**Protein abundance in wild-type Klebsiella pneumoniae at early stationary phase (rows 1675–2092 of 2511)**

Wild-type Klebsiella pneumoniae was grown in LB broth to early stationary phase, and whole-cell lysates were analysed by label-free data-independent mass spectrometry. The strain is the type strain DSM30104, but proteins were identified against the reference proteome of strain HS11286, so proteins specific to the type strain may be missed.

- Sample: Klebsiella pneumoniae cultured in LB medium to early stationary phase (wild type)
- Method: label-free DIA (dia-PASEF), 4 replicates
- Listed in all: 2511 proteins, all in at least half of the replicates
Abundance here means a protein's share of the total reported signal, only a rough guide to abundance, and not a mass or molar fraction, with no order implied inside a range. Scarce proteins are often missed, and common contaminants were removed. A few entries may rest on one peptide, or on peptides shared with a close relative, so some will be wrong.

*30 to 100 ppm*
gene name,description
aat,Leucyl/phenylalanyl-tRNA--protein transferase
acpS,Holo-[acyl-carrier-protein] synthase
actP,Cation/acetate symporter ActP
apaH,"Bis(5'-nucleosyl)-tetraphosphatase, symmetrical"
apt,Adenine phosphoribosyltransferase
argA,Amino-acid acetyltransferase
argE,Acetylornithine deacetylase
arnB,UDP-4-amino-4-deoxy-L-arabinose--oxoglutarate aminotransferase
arnC,Undecaprenyl-phosphate 4-deoxy-4-formamido-L-arabinose transferase
aroA,3-phosphoshikimate 1-carboxyvinyltransferase
aroC,Chorismate synthase
astD,N-succinylglutamate 5-semialdehyde dehydrogenase
bioD,ATP-dependent dethiobiotin synthetase BioD
bioH,Pimeloyl-[acyl-carrier protein] methyl ester esterase
btuF,Vitamin B12-binding protein
cbpA,Curved DNA-binding protein
cdh,CDP-diacylglycerol pyrophosphatase
cysI,Sulfite reductase
cysJ,Sulfite reductase
cysZ,Sulfate transporter CysZ
dnaG,DNA primase
dsbD,Thiol:disulfide interchange protein DsbD
dtpA,Dipeptide and tripeptide permease A
dusA,tRNA-dihydrouridine(20/20a) synthase
ftsP,Cell division protein FtsP
ftsQ,Cell division protein FtsQ
fucA,L-fuculose phosphate aldolase
gatY,"D-tagatose-1,6-bisphosphate aldolase subunit GatY"
glgS,Surface composition regulator
glgX,Glycogen debranching enzyme
hdeB,Acid stress chaperone HdeB
hdfR,HTH-type transcriptional regulator HdfR
hemF,Oxygen-dependent coproporphyrinogen-III oxidase
hisC,Histidinol-phosphate aminotransferase
hspQ,Heat shock protein HspQ
ibpB,Small heat shock protein IbpB
iscA,Iron-binding protein IscA
KPHS_00050,Regulatory ATPase RavA
KPHS_00190,Thiol:disulfide interchange protein
KPHS_00470,"Ketose-bisphosphate aldolase, class-II"
KPHS_00530,Helix-turn-helix regulatory protein
KPHS_00540,Repressor of galETK operon
KPHS_00730,Periplasmic repressor of stress-related two-component regulatory system
KPHS_00910,LysR-family transcriptional regulator
KPHS_00960,HTH araC/xylS-type domain-containing protein
KPHS_01350,"dTDP-glucose 4,6-dehydratase"
KPHS_01540,DUF484 domain-containing protein
KPHS_01840,NAD(P)H-flavin reductase
KPHS_01880,IMPACT family protein
KPHS_02050,"PTS system, lactose/cellobiose specific IIB subunit"
KPHS_02180,DUF416 family protein
KPHS_03280,Carbohydrate kinase
KPHS_03960,Outer membrane lipoprotein Blc
KPHS_04070,Arginine-binding periplasmic protein
KPHS_04140,DNA mismatch repair protein MutL
KPHS_04460,D-alanine/D-serine/glycine permease
KPHS_04720,Thioredoxin-like protein
KPHS_04760,Soluble cytochrome b562
KPHS_04850,Periplasmic protein
KPHS_05640,"Beta-1,4-xylosidase, XynB"
KPHS_05860,Transcriptional activator protein Irlr
KPHS_06120,DUF2164 domain-containing protein
KPHS_06200,GTP-binding protein YjiA
KPHS_06400,Dehydrogenase
KPHS_06470,Keto-hydroxyglutarate-aldolase/keto-deoxy-phosphogluconate aldolase
KPHS_06480,Transcriptional regulator
KPHS_06490,N-acetyltransferase
KPHS_06950,YtjB family periplasmic protein
KPHS_06960,Phosphoserine phosphatase
KPHS_06980,Nicotinamide-nucleotide adenylyltransferase
KPHS_07020,Inosine/xanthosine triphosphatase
KPHS_07210,Inner membrane protein YaaH
KPHS_07690,Apo-citrate lyase phosphoribosyl-dephospho-CoA transferase
KPHS_07760,DNA-binding transcriptional regulator AraC
KPHS_08640,PTS enzyme II B component
KPHS_08900,pullulanase
KPHS_08930,General secretion pathway protein B
KPHS_09310,DNA polymerase III subunit alpha
KPHS_09510,UPF0294 protein KPHS_09510
KPHS_09820,Succinate-semialdehyde dehydrogenase I
KPHS_10570,Transport protein
KPHS_10780,Phosphate regulon transcriptional regulatory protein PhoB
KPHS_10820,Maltodextrin glucosidase
KPHS_10870,"Fructose-1,6-bisphosphate aldolase type II"
KPHS_11130,Geranyltranstransferase
KPHS_11180,2-dehydropantoate 2-reductase
KPHS_11370,Transcriptional regulator BolA
KPHS_11490,ABC transport system periplasmic binding component
KPHS_11530,ATP-binding component of a transport system
KPHS_11540,Multidrug resistance-like ATP-binding protein MdlB
KPHS_11550,Nitrogen regulatory protein P-II 2
KPHS_11590,Methyltransferase
KPHS_11660,Metal/formaldehyde-sensitive transcriptional repressor
KPHS_11740,Beta-galactosidase
KPHS_12130,Copper responsive transcription regulator
KPHS_12150,Protein QmcA
KPHS_12170,Metal resistance protein
KPHS_12190,"Oxidoreductase, short chain dehydrogenase/reductase family"
KPHS_12940,5-hydroxyisourate hydrolase
KPHS_13130,Xylose isomerase-like TIM barrel domain-containing protein
KPHS_13140,Gfo/Idh/MocA family oxidoreductase
KPHS_13170,HTH lacI-type domain-containing protein
KPHS_13190,Ribose/galactose/methyl galactoside import ATP-binding protein
KPHS_13270,Fructokinase
KPHS_13490,Deacetylase
KPHS_13520,(S)-ureidoglycine aminohydrolase cupin domain-containing protein
KPHS_13570,Phenylalanine-specific permease
KPHS_13790,Phosphosugar isomerase
KPHS_13830,"Transport protein, PTS system"
KPHS_13940,Efflux pump membrane transporter
KPHS_13980,Putative glutamate--cysteine ligase 2
KPHS_14130,ABC transport system periplasmic dipeptide binding component
KPHS_14240,S-transferase
KPHS_14320,ATP:glycerol 3-phosphotransferase
KPHS_14400,ATP-dependent serine activating enzyme
KPHS_14410,Iron-enterobactin transporter ATP-binding protein
KPHS_14490,"2,3-dihydro-2,3-dihydroxybenzoate dehydrogenase"
KPHS_14510,Carbon starvation protein
KPHS_14550,Short-chain alcohol dehydrogenase
KPHS_15200,Glutamate/aspartate ABC transporter membrane protein
KPHS_15540,Hydrolase-oxidase
KPHS_15990,DNA-binding transcriptional regulator ModE
KPHS_16040,Phosphatase
KPHS_16710,Glutamine ABC transporter permease protein
KPHS_16820,Transcriptional regulator
KPHS_16830,"L,D-transpeptidase"
KPHS_16850,Transport system ATP-binding component
KPHS_17120,DEOR-type transcriptional regulator
KPHS_17530,Transport protein
KPHS_17580,Oxygen-insensitive NADPH nitroreductase
KPHS_17610,Sensory transduction regulator
KPHS_17730,"Arginine ABC transporter, periplasmic arginine-binding protein ArtI"
KPHS_17890,Macrolide transporter subunit MacA
KPHS_17900,ABC-type macrolide transport system efflux carrier
KPHS_17960,Cytochrome-related transport system ATP-binding component
KPHS_18270,DUF218 domain-containing protein
KPHS_18600,Paraquat-inducible protein B
KPHS_18690,Inner membrane component domain-containing protein
KPHS_18700,DNA 3'-5' helicase
KPHS_18900,LysR-family transcriptional regulator
KPHS_18940,HTH cro/C1-type domain-containing protein
KPHS_19250,Deferrochelatase
KPHS_19370,HTH tetR-type domain-containing protein
KPHS_19530,YceB protein
KPHS_19630,Pseudouridine synthase
KPHS_20030,Crotonobetaine/carnitine-CoA ligase
KPHS_20040,Crotonobetaine/carnitine-CoA ligase
KPHS_20120,histidine kinase
KPHS_20320,Manganese catalase family protein
KPHS_20430,"Metal-dependent phosphohydrolase, HD subdomai"
KPHS_20440,L-asparaginase
KPHS_20530,DUF333 domain-containing protein
KPHS_20540,MarR family transcriptional regulator
KPHS_21020,Omega-protein
KPHS_21250,Excinuclease cho
KPHS_21700,Short chain dehydrogenase
KPHS_21770,YmiA family membrane protein
KPHS_22000,Peptide transport permease protein
KPHS_22110,DNA-binding transcriptional activator PspC
KPHS_22130,Enzyme
KPHS_22340,Metal-dependent phosphohydrolase with HD subdomain
KPHS_23030,Protease
KPHS_23410,Regulator for leucine (Or lrp) regulon and high-affinity branched-chain amino acid transport system
KPHS_23620,DUF1318 domain-containing protein
KPHS_23750,Enoyl-CoA hydratase
KPHS_23850,O-methyltransferase
KPHS_23890,Regulatory protein MarR
KPHS_23900,LysR-family transcriptional regulator
KPHS_23910,Aldo/keto reductase family oxidoreductase
KPHS_24110,DUF1304 domain-containing protein
KPHS_24150,cysteine-S-conjugate beta-lyase
KPHS_24250,DNA-binding transcriptional regulator RstA
KPHS_24430,DNA-binding transcriptional regulator
KPHS_24440,Smr domain-containing protein
KPHS_24490,Fumarate lyase
KPHS_24530,Fumarate hydratase class I
KPHS_24600,histidine kinase
KPHS_24640,LysR family bacterial regulatory protein for malonate utilization
KPHS_24850,NAGC-like transcriptional regulator
KPHS_24860,Dithiobiotin synthetase
KPHS_24940,UPF0257 lipoprotein KPHS_24940
KPHS_24960,UPF0482 protein KPHS_24960
KPHS_25050,Abasic site processing protein
KPHS_25200,L-threonate dehydrogenase
KPHS_25220,Beta-lactamase
KPHS_25240,RecF protein
KPHS_25280,beta-galactosidase
KPHS_25430,DNA-binding protein
KPHS_25670,DUF4186 domain-containing protein
KPHS_25890,DUF2132 domain-containing protein
KPHS_25900,Mannose-6-phosphate isomerase
KPHS_27160,Sugar isomerase
KPHS_27490,Oxidoreductase
KPHS_27570,8-amino-7-oxononanoate synthase
KPHS_27740,LysR-family transcriptional regulator
KPHS_27760,ATPase
KPHS_27890,Oxidoreductase alpha
KPHS_27940,ER-bound oxygenase mpaB/mpaB'/Rubber oxygenase catalytic domain-containing protein
KPHS_27950,Osmotically inducible protein
KPHS_28390,"1,6-dihydroxycyclohexa-2,4-diene-1-carboxylate dehydrogenase"
KPHS_28750,LysR family transcriptional regulator
KPHS_28800,TonB-dependent receptor
KPHS_28900,Dipeptide transport protein
KPHS_29020,ABC transporter ATP-binding protein
KPHS_29040,Transcription regulator GntR
KPHS_29120,Regulator
KPHS_29180,Methyltransferase for tellurite resistance
KPHS_29240,Carboxylic ester hydrolase
KPHS_29400,OriC-binding nucleoid-associated protein
KPHS_29660,Superoxide dismutase
KPHS_29690,Transcriptional regulator
KPHS_30620,"Gluconate 2-dehydrogenase, flavoprotein subunit"
KPHS_31300,Uncharacterized protein
KPHS_31380,LysR family transcriptional regulator
KPHS_31410,Iron(III) dicitrate transport ATP-binding protein
KPHS_31450,DUF1852 domain-containing protein
KPHS_31640,LysR family transcriptional regulator
KPHS_31900,Oligopeptide transporter permease
KPHS_32010,PNPLA domain-containing protein
KPHS_32060,"Nitrate reductase 1, cytochrome b(NR), gamma subunit"
KPHS_32430,DUF1869 domain-containing protein
KPHS_32840,Molybdate ABC transporter periplasmic substrate-binding protein
KPHS_33280,Fumarylacetoacetase-like C-terminal domain-containing protein
KPHS_33370,tRNA threonylcarbamoyladenosine biosynthesis protein TsaB
KPHS_33460,Transmembrane protein
KPHS_33730,DUF2511 domain-containing protein
KPHS_33750,Copper resistance protein C
KPHS_33770,Exodeoxyribonuclease X
KPHS_33810,SOS regulon DNA damage-inducible protein
KPHS_33920,LysM domain-containing protein
KPHS_34000,dATP pyrophosphohydrolase
KPHS_34140,Trehalose 6-phosphate phosphatase
KPHS_34170,L-arabinose-binding periplasmic protein
KPHS_34240,Ribose-5-phosphate isomerase C-terminal domain-containing protein
KPHS_34340,DUF2594 family protein
KPHS_34370,Amino acid ABC transporter membrane protein
KPHS_34390,Cystine transporter subunit
KPHS_34400,Cytoplasmic alpha-amylase
KPHS_34530,Outer membrane pore protein S1
KPHS_34990,Regulatory protein TetR
KPHS_35180,BPL/LPL catalytic domain-containing protein
KPHS_35350,Enzyme
KPHS_35450,Galactosyl transferase
KPHS_35760,Assembly protein
KPHS_36180,Nickel/cobalt homeostasis protein RcnB
KPHS_36250,Two-component response-regulatory protein YehT
KPHS_36290,ATP-binding component of a transport system
KPHS_36380,Multidrug resistance outer membrane protein MdtQ
KPHS_36420,Transcriptional antiterminator
KPHS_36430,Uncharacterized protein
KPHS_36590,DNA-binding transcriptional regulator
KPHS_36830,ATP-dependent helicase
KPHS_36860,Beta-lactamase
KPHS_36880,DEOR-type transcriptional regulator
KPHS_36960,Magnesium transporter MgtE
KPHS_37530,UPF0208 membrane protein KPHS_37530
KPHS_37630,Acetyltransferase
KPHS_37740,Dihydrofolate synthase/folylpolyglutamate synthase
KPHS_38360,SnoaL-like domain-containing protein
KPHS_38370,Cysteine synthase
KPHS_38380,Sulfate/thiosulfate transporter subunit
KPHS_38470,Acetyltransferase KPHS_38470
KPHS_38620,phosphate acetyltransferase
KPHS_38720,GDP-mannose pyrophosphatase
KPHS_38750,ArsC family reductase
KPHS_38930,Uracil transporter
KPHS_39510,Alpha helix protein
KPHS_40530,CBS domain-containing protein
KPHS_40660,HTH arsR-type domain-containing protein
KPHS_40680,Aspartyl/asparaginy/proline hydroxylase domain-containing protein
KPHS_40760,Carboxymuconolactone decarboxylase-like domain-containing protein
KPHS_40960,Fructose-1-phosphatase
KPHS_41070,Lytic murein transglycosylase B
KPHS_41420,Formate hydrogen-lyase transcriptional activator
KPHS_41520,HTH lacI-type domain-containing protein
KPHS_41740,Transcriptional regulator
KPHS_41790,Murein hydrolase activator NlpD
KPHS_41910,Alkaline phosphatase isozyme conversion aminopeptidase
KPHS_42090,MFS superfamily D-glucarate permease
KPHS_42110,tRNA pseudouridine synthase C
KPHS_42400,DNA-binding transcriptional activator GcvA
KPHS_42410,Lipoprotein YgdI/YgdR-like SH3-like domain-containing protein
KPHS_42440,Enzyme
KPHS_42550,Cobalt-precorrin-6A reductase
KPHS_42680,"Propanediol utilization dehydratase, large subunit"
KPHS_42760,Propanediol utilization
KPHS_42830,Propanediol utilization: polyhedral bodies
KPHS_42860,Propanediol utilization
KPHS_43060,Lipoprotein YgdI/YgdR-like SH3-like domain-containing protein
KPHS_43140,Glycoside hydrolase family protein 1
KPHS_43620,Fimbrial protein
KPHS_43690,DUF1889 family protein
KPHS_43750,DUF1349 domain-containing protein
KPHS_43760,LysR family transcriptional regulator protein
KPHS_43810,LysR-family bacterial regulatory protein
KPHS_43830,Lipoprotein
KPHS_43960,N(4)-acetylcytidine amidohydrolase
KPHS_44480,Ribosomal RNA small subunit methyltransferase E
KPHS_44560,Integral membrane protein YggT
KPHS_45020,TIGR03752 family integrating conjugative element protein
KPHS_45480,Enzyme
KPHS_45750,ADP-ribose pyrophosphatase
KPHS_45880,Signal transduction protein
KPHS_46160,Glycerol dehyrdratase activator
KPHS_46230,Corrinoid adenosyltransferase
KPHS_46370,Autoinducer 2-binding protein LsrB
KPHS_46430,"2,4-dienoyl-CoA reductase"
KPHS_46460,Helix-turn-helix motif-containing protein
KPHS_46520,Altronate hydrolase
KPHS_46610,Inner membrane protein YqjK
KPHS_46660,Pirin family protein
KPHS_46770,Kinase
KPHS_46850,Galactitol-specific PTS system component IIA
KPHS_46890,DEOR-type transcriptional regulator
KPHS_46960,Permease
KPHS_47050,Luciferase-like domain-containing protein
KPHS_47390,BolA family transcriptional regulator
KPHS_47420,ABC transporter periplasmic substrate-binding protein
KPHS_47850,AsmA2 domain-containing protein
KPHS_47910,RNase E specificity factor CsrD
KPHS_48270,Efflux pump membrane transporter
KPHS_48810,Regulator
KPHS_48820,Peptidyl-prolyl cis-trans isomerase
KPHS_49040,Nitrite reductase large subunit
KPHS_49100,Site-specific DNA-methyltransferase (adenine-specific)
KPHS_49700,High-affinity branched-chain amino acid transport ATP-binding protein LivG
KPHS_50120,Oxidoreductase
KPHS_50220,Glutathione S-transferase
KPHS_50460,Glucanase
KPHS_50510,ATPase involved in chromosome partitioning
KPHS_50750,DUF3053 domain-containing protein
KPHS_51150,Phosphatase
KPHS_51290,Heptosyl transferase
KPHS_51590,Voltage-gated ClC-type chloride channel ClcB
KPHS_51700,DUF1454 family protein
KPHS_51810,AsmA domain-containing protein
KPHS_51880,Zinc-type alcohol dehydrogenase-like protein
KPHS_51930,Metallo-beta-lactamase domain-containing protein
KPHS_52510,DNA-binding transcriptional regulator DsdC
KPHS_52620,DNA-damage-inducible protein D
KPHS_52710,Galactonate utilization transcriptional repressor
KPHS_52920,Xylanase
KPHS_p100380,Methyl-accepting chemotaxis protein
KPHS_p300440,Histidine kinase
lapA,Lipopolysaccharide assembly protein A
leuD,3-isopropylmalate dehydratase small subunit
lnt,Apolipoprotein N-acyltransferase
lpxB,Lipid-A-disaccharide synthase
lpxM,Lipid A biosynthesis acyltransferase
metE,5-methyltetrahydropteroyltriglutamate--homocysteine methyltransferase
mtnA,Methylthioribose-1-phosphate isomerase
nadA,Quinolinate synthase
nadK,NAD kinase
nfi,Endonuclease V
nfo,Probable endonuclease 4
nhaB,Na(+)/H(+) antiporter NhaB
nhaP2,K(+)/H(+) antiporter NhaP2
norR,Anaerobic nitric oxide reductase transcription regulator NorR
nrdR,Transcriptional repressor NrdR
nudL,Uncharacterized Nudix hydrolase NudL
pal,Peptidoglycan-associated lipoprotein
pcp,Pyrrolidone-carboxylate peptidase
pdxY,Pyridoxal kinase PdxY
plsX,Phosphate acyltransferase
pncB,Nicotinate phosphoribosyltransferase
pyrF,Orotidine 5'-phosphate decarboxylase
queG,Epoxyqueuosine reductase
rapZ,RNase adapter protein RapZ
rcsD,Phosphotransferase RcsD
recB,RecBCD enzyme subunit RecB
rhaR,HTH-type transcriptional activator RhaR
rhmD,L-rhamnonate dehydratase
rimK,Probable alpha-L-glutamate ligase
rlmE,Ribosomal RNA large subunit methyltransferase E
rnd,Ribonuclease D
rnfC,Ion-translocating oxidoreductase complex subunit C
rnfG,Ion-translocating oxidoreductase complex subunit G
rnk,Regulator of nucleoside diphosphate kinase
rsmI,Ribosomal RNA small subunit methyltransferase I
ruvB,Holliday junction branch migration complex subunit RuvB
ruvC,Crossover junction endodeoxyribonuclease RuvC
sbcD,Nuclease SbcCD subunit D
selU,tRNA 2-selenouridine synthase
serC,Phosphoserine aminotransferase
slmA,Nucleoid occlusion factor SlmA
sufS,Cysteine desulfurase
surA,Chaperone SurA
tam,Trans-aconitate 2-methyltransferase
thiE,Thiamine-phosphate synthase
thiG,Thiazole synthase
thiL,Thiamine-monophosphate kinase
tsaC,Threonylcarbamoyl-AMP synthase
ttcA,tRNA-cytidine(32) 2-sulfurtransferase
tusA,Sulfur carrier protein TusA
ubiB,Probable protein kinase UbiB
ubiE,Ubiquinone/menaquinone biosynthesis C-methyltransferase UbiE
ureB,Urease subunit beta
xseA,Exodeoxyribonuclease 7 large subunit
yaaI,UPF0412 protein YaaI
yacG,DNA gyrase inhibitor YacG
ymdB,O-acetyl-ADP-ribose deacetylase

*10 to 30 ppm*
gene,description
iraP,Anti-adapter protein IraP
KPHS_00330,Acetyltransferase
KPHS_02110,Thiamine biosynthesis protein ThiF
KPHS_02200,DUF1481 domain-containing protein
KPHS_08350,Aromatic amino acid transport protein AroP
KPHS_10650,Bacterial alkaline phosphatase
KPHS_16770,Enzyme
KPHS_23780,3-oxoadipyl-CoA thiolase
KPHS_32120,Sensor protein
KPHS_36170,LysR family transcriptional regulator
KPHS_39920,T-protein
KPHS_46780,DEOR-type transcriptional regulator
KPHS_50940,Maltohexaose-producing amylase
mtgA,Biosynthetic peptidoglycan transglycosylase
radA,DNA repair protein RadA
selO,Protein adenylyltransferase SelO
trpA,Tryptophan synthase alpha chain